## PTMS, Parathymosin, Bos taurus

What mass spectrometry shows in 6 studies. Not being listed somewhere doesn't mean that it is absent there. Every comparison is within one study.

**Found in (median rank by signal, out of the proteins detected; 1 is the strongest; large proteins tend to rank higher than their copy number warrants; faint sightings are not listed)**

* myoblasts — no. 580 of 4800 (1 study)
* blastocyst — no. 840 of 2300 (1 study)
* endometrial epithelial cells — no. 800 of 1700 (1 study)
* cerebral cortex — no. 780 of 1200 (1 study)
* kidney — no. 3600 of 5200 (1 study)

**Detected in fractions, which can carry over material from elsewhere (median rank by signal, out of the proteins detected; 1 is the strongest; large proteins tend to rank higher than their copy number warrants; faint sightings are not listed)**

* rod outer segments, membranes — no. 340 of 2900 (1 study)